Title: Protein content of wild-type human HAP1 cells at early passage (1 to 289 of 7237)

HAP1 is a near-haploid human cell line derived from the chronic myeloid leukemia line KBM-7. It grows adherently and is widely used for genetic screens because most genes are present as a single copy. These unedited cells served as the parental reference in a study of clones carrying damaged alleles of the nuclear pore gene NUP58.

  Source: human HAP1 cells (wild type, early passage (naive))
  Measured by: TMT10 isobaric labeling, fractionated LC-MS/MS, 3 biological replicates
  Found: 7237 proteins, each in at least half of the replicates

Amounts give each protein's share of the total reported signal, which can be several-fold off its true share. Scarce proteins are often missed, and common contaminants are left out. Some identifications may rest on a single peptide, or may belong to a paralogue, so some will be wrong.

Neuroblast differentiation-associated protein AHNAK (AHNAK): 0.39%; Elongation factor 2 (EEF2): 0.34%; Cytoplasmic dynein 1 heavy chain 1 (DYNC1H1): 0.33%; Filamin-A (FLNA): 0.31%; DNA-dependent protein kinase catalytic subunit (PRKDC): 0.31%; Spectrin alpha chain, non-erythrocytic 1 (SPTAN1): 0.3%; Proliferation marker protein Ki-67 (MKI67): 0.28%; Pyruvate kinase PKM (PKM): 0.28%; Heat shock cognate 71 kDa protein (HSPA8): 0.28%; Fatty acid synthase (FASN): 0.27%; 60 kDa heat shock protein, mitochondrial (HSPD1): 0.26%; Alpha-enolase (ENO1): 0.25%; Myosin-9 (MYH9): 0.24%; Histone H4 (H4C1): 0.22%; Heterogeneous nuclear ribonucleoprotein M (HNRNPM): 0.22%; Endoplasmin (HSP90B1): 0.22%; Nucleolin (NCL): 0.22%; Stress-induced-phosphoprotein 1 (STIP1): 0.21%; Nucleoprotein TPR (TPR): 0.21%; Heterogeneous nuclear ribonucleoproteins C1/C2 (HNRNPC): 0.21%; Poly [ADP-ribose] polymerase 1 (PARP1): 0.19%; Endoplasmic reticulum chaperone BiP (HSPA5): 0.19%; Spectrin beta chain, non-erythrocytic 1 (SPTBN1): 0.19%.
U5 small nuclear ribonucleoprotein 200 kDa helicase (SNRNP200): 0.18%; Elongation factor 1-alpha 1 (EEF1A1): 0.18%; Pre-mRNA-processing-splicing factor 8 (PRPF8): 0.17%; Vinculin (VCL): 0.17%; Heat shock protein HSP 90-alpha (HSP90AA1): 0.17%; Heat shock protein HSP 90-beta (HSP90AB1): 0.17%; Desmoplakin (DSP): 0.17%; Phosphoglycerate kinase 1 (PGK1): 0.17%; Plectin (PLEC): 0.16%; ATP synthase F(1) complex subunit alpha, mitochondrial (ATP5F1A): 0.16%; Heterogeneous nuclear ribonucleoprotein U (HNRNPU): 0.16%; Eukaryotic translation initiation factor 3 subunit A (EIF3A): 0.16%; Transketolase (TKT): 0.16%; Large ribosomal subunit protein uL18 (RPL5): 0.15%; Stress-70 protein, mitochondrial (HSPA9): 0.15%; Heterogeneous nuclear ribonucleoproteins A2/B1 (HNRNPA2B1): 0.15%; T-complex protein 1 subunit epsilon (CCT5): 0.15%; Leucine-rich PPR motif-containing protein, mitochondrial (LRPPRC): 0.15%; High density lipoprotein binding protein (Vigilin), isoform CRA_a (HDLBP): 0.15%; DNA topoisomerase 2-alpha (TOP2A): 0.15%; Filamin-B (FLNB): 0.15%; Cytoskeleton-associated protein 5 (CKAP5): 0.15%; Myosin-10 (MYH10): 0.15%.
Microtubule-associated protein (MAP4): 0.15%; Nuclear mitotic apparatus protein 1 (NUMA1): 0.14%; Small ribosomal subunit protein eS1 (RPS3A): 0.14%; T-complex protein 1 subunit gamma (CCT3): 0.14%; Transitional endoplasmic reticulum ATPase (VCP): 0.14%; T-complex protein 1 subunit theta (CCT8): 0.14%; 60S ribosomal protein L4 (RPL4): 0.14%; Ubiquitin-like modifier-activating enzyme 1 (UBA1): 0.14%; Probable ATP-dependent RNA helicase DDX5 (DDX5): 0.13%; Non-POU domain-containing octamer-binding protein (NONO): 0.13%; Lamin-B1 (LMNB1): 0.13%; Talin-1 (TLN1): 0.13%; X-ray repair cross-complementing protein 6 (XRCC6): 0.13%; Bifunctional glutamate/proline--tRNA ligase (EPRS1): 0.13%; Structural maintenance of chromosomes protein 2 (SMC2): 0.12%; Clathrin heavy chain (CLTC): 0.12%; Glyceraldehyde-3-phosphate dehydrogenase (GAPDH): 0.12%, detected in 2 of 3; Ras GTPase-activating-like protein IQGAP1 (IQGAP1): 0.12%; ATP-citrate synthase (ACLY): 0.12%; Stalled ribosome sensor GCN1 (GCN1): 0.12%; Vimentin (VIM): 0.12%; Microtubule-associated protein 1B (MAP1B): 0.12%; E3 SUMO-protein ligase RanBP2 (RANBP2): 0.12%.
Heat shock 70 kDa protein 4 (HSPA4): 0.12%; T-complex protein 1 subunit eta (CCT7): 0.12%; ATP-dependent RNA helicase A (DHX9): 0.12%; Elongation factor 1-gamma (EEF1G): 0.12%; FACT complex subunit SPT16 (SUPT16H): 0.12%; Peptidyl-prolyl cis-trans isomerase A (PPIA): 0.12%; Structural maintenance of chromosomes protein (SMC4): 0.11%; Alanine--tRNA ligase, cytoplasmic (AARS1): 0.11%; Structural maintenance of chromosomes protein 1A (SMC1A): 0.11%; Protein disulfide-isomerase A4 (PDIA4): 0.11%; T-complex protein 1 subunit alpha (TCP1): 0.11%; 40S ribosomal protein S3 (RPS3): 0.11%; Small ribosomal subunit protein eS4, X isoform (RPS4X): 0.11%; Large ribosomal subunit protein uL3 (RPL3): 0.11%; ATP-dependent RNA helicase DDX3X (DDX3X): 0.11%; Peptidyl-prolyl cis-trans isomerase B (PPIB): 0.11%; Nucleophosmin (NPM1): 0.11%; Structural maintenance of chromosomes protein 3 (SMC3): 0.11%; Staphylococcal nuclease domain-containing protein 1 (SND1): 0.11%; C-1-tetrahydrofolate synthase, cytoplasmic (MTHFD1): 0.11%; Coatomer subunit alpha (COPA): 0.11%; Early endosome antigen 1 (EEA1): 0.11%; T-complex protein 1 subunit beta (CCT2): 0.1%.
Interleukin enhancer-binding factor 3 (ILF3): 0.1%; Probable ATP-dependent RNA helicase DDX46 (DDX46): 0.1%; Fructose-bisphosphate aldolase A (ALDOA): 0.1%; Heat shock protein 105 kDa (HSPH1): 0.1%; DNA repair protein RAD50 (RAD50): 0.1%; Ubiquitin carboxyl-terminal hydrolase 9X (USP9X): 0.1%; Transcription intermediary factor 1-beta (TRIM28): 0.1%; Splicing factor, proline- and glutamine-rich (SFPQ): 0.1%; T-complex protein 1 subunit delta (CCT4): 0.1%; 14-3-3 protein epsilon (YWHAE): 0.1%; Prelamin-A/C (LMNA): 0.1%; MICOS complex subunit MIC60 (IMMT): 0.1%; Nesprin-2 (SYNE2): 0.1%; High mobility group protein B1 (HMGB1): 0.1%; Annexin A2 (ANXA2): 0.1%; E3 ubiquitin-protein ligase UBR4 (UBR4): 0.099%; Alpha-actinin-4 (ACTN4): 0.098%; Isoleucine--tRNA ligase, cytoplasmic (IARS1): 0.098%; DNA replication licensing factor MCM4 (MCM4): 0.097%; Eukaryotic translation initiation factor 4 gamma 1 (EIF4G1): 0.096%; CAD protein (CAD): 0.096%; Cytoskeleton-associated protein 4 (CKAP4): 0.095%; Tyrosine-protein kinase BAZ1B (BAZ1B): 0.093%.
Programmed cell death 6-interacting protein (PDCD6IP): 0.092%; Calnexin (CANX): 0.092%; Splicing factor 3B subunit 1 (SF3B1): 0.091%; Heterogeneous nuclear ribonucleoprotein K (HNRNPK): 0.091%; SERPINE1 mRNA-binding protein 1 (SERBP1): 0.09%; 40S ribosomal protein S9 (RPS9): 0.09%; General transcription factor II-I (GTF2I): 0.089%; Filamin-C (FLNC): 0.089%; Moesin (MSN): 0.088%; Lupus La protein (SSB): 0.088%; L-lactate dehydrogenase B chain (LDHB): 0.088%; Protein disulfide-isomerase A3 (PDIA3): 0.087%; Malate dehydrogenase, cytoplasmic (MDH1): 0.087%; Eukaryotic initiation factor 4A-I (EIF4A1): 0.087%; Small ribosomal subunit protein uS5 (RPS2): 0.087%; Large ribosomal subunit protein uL13 (RPL13A): 0.086%; Treacle protein (TCOF1): 0.086%; Chromodomain-helicase-DNA-binding protein 4 (CHD4): 0.086%; Telomere-associated protein RIF1 (RIF1): 0.084%; Glycogen phosphorylase, liver form (PYGL): 0.084%; Creatine kinase B-type (CKB): 0.084%; Kinectin (KTN1): 0.084%; L-lactate dehydrogenase A chain (LDHA): 0.084%.
DNA replication licensing factor MCM7 (MCM7): 0.083%; Splicing factor 3B subunit 2 (SF3B2): 0.083%; Annexin (ANXA6): 0.083%; Heat shock 70 kDa protein 4L (HSPA4L): 0.082%; E3 ubiquitin-protein ligase HUWE1 (HUWE1): 0.082%; Cold shock domain-containing protein E1 (CSDE1): 0.082%; DNA replication licensing factor MCM5 (MCM5): 0.082%; Neutral alpha-glucosidase AB (GANAB): 0.082%; Protein disulfide-isomerase (P4HB): 0.082%; DNA replication licensing factor MCM2 (MCM2): 0.082%; 116 kDa U5 small nuclear ribonucleoprotein component (EFTUD2): 0.082%; T-complex protein 1 subunit zeta (CCT6A): 0.081%; Acetyl-CoA carboxylase 1 (ACACA): 0.081%; Nuclear pore membrane glycoprotein 210 (NUP210): 0.081%; Lamina-associated polypeptide 2, isoforms beta/gamma (TMPO): 0.081%; Heterogeneous nuclear ribonucleoprotein R (HNRNPR): 0.081%; N-alpha-acetyltransferase 15, NatA auxiliary subunit (NAA15): 0.081%; Matrin-3 (MATR3): 0.081%; DNA damage-binding protein 1 (DDB1): 0.08%; Leucine--tRNA ligase, cytoplasmic (LARS1): 0.08%; Valine--tRNA ligase (VARS1): 0.08%; Eukaryotic translation initiation factor 5B (EIF5B): 0.08%; Transcription elongation regulator 1 (TCERG1): 0.079%.
Puromycin-sensitive aminopeptidase (NPEPPS): 0.079%; Prohibitin-2 (PHB2): 0.079%; Lamin B2, isoform CRA_a (LMNB2): 0.079%; Proliferation-associated protein 2G4 (PA2G4): 0.079%; Threonine--tRNA ligase 1, cytoplasmic (TARS1): 0.079%; ATP synthase subunit beta, mitochondrial (ATP5B): 0.079%; Centromere protein F (CENPF): 0.079%; Malate dehydrogenase, mitochondrial (MDH2): 0.078%; Transaldolase (TALDO1): 0.078%; Nucleolar RNA helicase 2 (DDX21): 0.078%; Nuclear pore complex protein Nup93 (NUP93): 0.078%; RNA-binding protein 14 (RBM14): 0.078%; DNA-directed RNA polymerase subunit (POLR2A): 0.078%; X-ray repair cross-complementing protein 5 (XRCC5): 0.077%; Eukaryotic translation initiation factor 4 gamma 2 (EIF4G2): 0.077%; Exosome RNA helicase MTR4 (MTREX): 0.077%; DNA replication licensing factor MCM3 (MCM3): 0.077%; Large ribosomal subunit protein eL13 (RPL13): 0.077%; ATP-dependent RNA helicase DDX1 (DDX1): 0.076%; DNA replication licensing factor MCM6 (MCM6): 0.076%; Midasin (MDN1): 0.076%; Adenosylhomocysteinase (AHCY): 0.075%; Peptidyl-prolyl cis-trans isomerase FKBP4 (FKBP4): 0.075%.
A-kinase anchor protein 12 (AKAP12): 0.075%; Epiplakin (EPPK1): 0.074%; Capping protein (Actin filament) muscle Z-line, beta, isoform CRA_a (CAPZB): 0.074%; Tyrosine--tRNA ligase, cytoplasmic (YARS1): 0.074%; Rab GDP dissociation inhibitor beta (GDI2): 0.074%; Serpin H1 (SERPINH1): 0.074%; Nuclear migration protein nudC (NUDC): 0.073%; CCR4-NOT transcription complex subunit 1 (CNOT1): 0.073%; Heat shock protein 75 kDa, mitochondrial (TRAP1): 0.073%; Nuclear pore complex protein Nup98-Nup96 (NUP98): 0.073%; Serine/arginine repetitive matrix protein 2 (SRRM2): 0.073%; DNA (cytosine-5)-methyltransferase 1 (DNMT1): 0.073%; Heterogeneous nuclear ribonucleoprotein F (HNRNPF): 0.072%; 26S proteasome non-ATPase regulatory subunit 3 (PSMD3): 0.072%; WD repeat-containing protein 1 (WDR1): 0.072%; DNA topoisomerase 2-beta (TOP2B): 0.072%; RuvB-like 2 (RUVBL2): 0.072%; Hyaluronan mediated motility receptor (HMMR): 0.072%; DNA topoisomerase 1 (TOP1): 0.072%; Src substrate cortactin (CTTN): 0.071%; Heterogeneous nuclear ribonucleoprotein A1 (HNRNPA1): 0.071%; Protein PRRC2C (PRRC2C): 0.071%; 60S ribosomal protein L10 (RPL10): 0.071%.
Far upstream element-binding protein 2 (KHSRP): 0.07%; Elongation factor Tu, mitochondrial (TUFM): 0.07%; 26S proteasome non-ATPase regulatory subunit 2 (PSMD2): 0.068%; Aspartate aminotransferase, mitochondrial (GOT2): 0.068%; NAD(P) transhydrogenase, mitochondrial (NNT): 0.068%; RNA cytidine acetyltransferase (NAT10): 0.068%; 26S proteasome regulatory subunit 7 (PSMC2): 0.068%; Large ribosomal subunit protein uL2 (RPL8): 0.068%; Cullin-associated NEDD8-dissociated protein 1 (CAND1): 0.068%; Hypoxia up-regulated protein 1 (HYOU1): 0.067%; Large ribosomal subunit protein uL30 (RPL7): 0.067%; Ribosome-binding protein 1 (RRBP1): 0.067%; Protein SON (SON): 0.067%; Ezrin (EZR): 0.067%; Glucose-6-phosphate 1-dehydrogenase (G6PD): 0.066%; DNA mismatch repair protein Msh6 (MSH6): 0.066%; Fumarate hydratase, mitochondrial (FH): 0.066%; Eukaryotic translation initiation factor 3 subunit B (EIF3B): 0.066%; Importin subunit beta-1 (KPNB1): 0.065%; Large ribosomal subunit protein eL6 (RPL6): 0.065%; Coatomer subunit beta' (COPB2): 0.065%; Catenin alpha-1 (CTNNA1): 0.065%; Small ribosomal subunit protein eS8 (RPS8): 0.065%.
Golgin subfamily B member 1 (GOLGB1): 0.065%; Double-stranded RNA-specific adenosine deaminase (ADAR): 0.065%; Heterogeneous nuclear ribonucleoprotein U-like protein 2 (HNRNPUL2): 0.064%; Nucleolar transcription factor 1 (UBTF): 0.064%; Mitochondrial inner membrane m-AAA protease component AFG3L2 (AFG3L2): 0.064%; Nuclear pore complex protein Nup205 (NUP205): 0.064%; La-related protein 1 (LARP1): 0.064%; Solute carrier family 25 member 3 (SLC25A3): 0.064%; DNA mismatch repair protein Msh2 (MSH2): 0.064%; Exportin-1 (XPO1): 0.064%; Clustered mitochondria protein homolog (CLUH): 0.064%; Probable ATP-dependent RNA helicase DDX23 (DDX23): 0.063%; Lysine--tRNA ligase (KARS1): 0.063%; Exportin-2 (CSE1L): 0.063%; eIF5-mimic protein 2 (BZW1): 0.063%; Splicing factor 3A subunit 1 (SF3A1): 0.063%; Regulator of nonsense transcripts 1 (UPF1): 0.063%; Structural maintenance of chromosomes flexible hinge domain-containing protein 1 (SMCHD1): 0.063%; ATP-dependent RNA helicase DHX15 (DHX15): 0.063%; Small ribosomal subunit protein eS19 (RPS19): 0.063%; Sarcoplasmic/endoplasmic reticulum calcium ATPase 2 (ATP2A2): 0.063%; Serine hydroxymethyltransferase, mitochondrial (SHMT2): 0.063%; Dolichyl-diphosphooligosaccharide--protein glycosyltransferase subunit 1 (RPN1): 0.062%.
Kinesin-like protein KIF11 (KIF11): 0.062%; Exosome complex component 10 (EXOSC10): 0.062%; Inosine-5'-monophosphate dehydrogenase 2 (IMPDH2): 0.062%; Peroxiredoxin-2 (PRDX2): 0.062%; Proliferating cell nuclear antigen (PCNA): 0.062%; Large ribosomal subunit protein eL15 (RPL15): 0.062%; THO complex subunit 2 (THOC2): 0.062%; Rho GDP-dissociation inhibitor 1 (ARHGDIA): 0.062%; Transferrin receptor protein 1 (TFRC): 0.062%; Alpha-actinin-1 (ACTN1): 0.061%; DnaJ homolog subfamily C member 7 (DNAJC7): 0.061%; Heat shock 70 kDa protein 1B (HSPA1B): 0.061%; Phosphoserine aminotransferase (PSAT1): 0.061%; Thyroid hormone receptor-associated protein 3 (THRAP3): 0.061%; Bcl-2-associated transcription factor 1 (BCLAF1): 0.061%; Plastin-3 (PLS3): 0.061%; GMP synthase [glutamine-hydrolyzing] (GMPS): 0.061%; Helicase MOV-10 (MOV10): 0.06%; Peptidyl-prolyl cis-trans isomerase D (PPID): 0.06%; Replication protein A 70 kDa DNA-binding subunit (RPA1): 0.06%; Insulin-like growth factor 2 mRNA-binding protein 1 (IGF2BP1): 0.06%; Large ribosomal subunit protein uL1 (RPL10A): 0.06%; 26S proteasome regulatory subunit 6A (PSMC3): 0.06%.
ATP-dependent RNA helicase DDX18 (DDX18): 0.06%; Myb-binding protein 1A (MYBBP1A): 0.059%; Small ribosomal subunit protein eS6 (RPS6): 0.059%; Protein SET (SET): 0.059%; SWI/SNF complex subunit SMARCC1 (SMARCC1): 0.059%; Serine/arginine-rich-splicing factor 1 (SRSF1): 0.059%; Polyadenylate-binding protein 1 (PABPC1): 0.059%; Phosphoribosylformylglycinamidine synthase (PFAS): 0.059%; Arginine--tRNA ligase, cytoplasmic (RARS1): 0.059%; Polyribonucleotide nucleotidyltransferase 1, mitochondrial (PNPT1): 0.059%; RNA-splicing ligase RtcB homolog (RTCB): 0.059%; RNA helicase aquarius (AQR): 0.059%; 6-phosphogluconate dehydrogenase, decarboxylating (PGD): 0.058%.

The most abundant proteins include large cytoskeletal and scaffolding proteins (AHNAK, cytoplasmic dynein heavy chain, filamins, spectrins, myosin-9), along with glycolytic enzymes, chaperones and translation factors. The proliferation markers Ki-67 and topoisomerase 2-alpha rank high, as expected for a rapidly dividing line. Ranking by summed peptide signal tends to favour very large proteins such as AHNAK and DYNC1H1.